Title: B0228.7 – S-methyl-5'-thioadenosine phosphorylase, Caenorhabditis elegans

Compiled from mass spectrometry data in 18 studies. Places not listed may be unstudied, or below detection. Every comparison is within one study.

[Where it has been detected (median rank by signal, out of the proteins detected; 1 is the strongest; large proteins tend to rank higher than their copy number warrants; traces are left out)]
L4 larva: no. 1400 of 6000 (1 study)
larva: no. 1100 of 3300 (1 study)
young adult: no. 1400 of 4900 (1 study)
whole organism: no. 1500 of 4500 (5 studies, 1000 to 2800)
whole body: no. 1700 of 5100 (4 studies, 1400 to 2500)
whole worm: no. 950 of 1400 (1 study)
dauer larva: no. 1400 of 3100 (1 study)
whole animal: no. 1900 of 5500 (2 studies, 1500 to 2300)
adult worm: no. 1400 of 2100 (1 study)
gonad: no. 1900 of 2700 (1 study)

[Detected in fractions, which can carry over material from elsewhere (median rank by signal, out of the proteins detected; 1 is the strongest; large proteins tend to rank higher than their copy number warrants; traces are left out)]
whole-animal lysate, soluble fraction: no. 770 of 4000 (1 study)

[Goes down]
single whole adult Caenorhabditis elegans worms | adult day 10 vs adult day 1 | 1.8× (n=10)
single whole adult Caenorhabditis elegans worms | adult day 5 vs adult day 1 | 1.5× (n=11)
insoluble protein aggregates from Caenorhabditis elegans | day 6 vs day 0, wild type | 2.1× (n=3)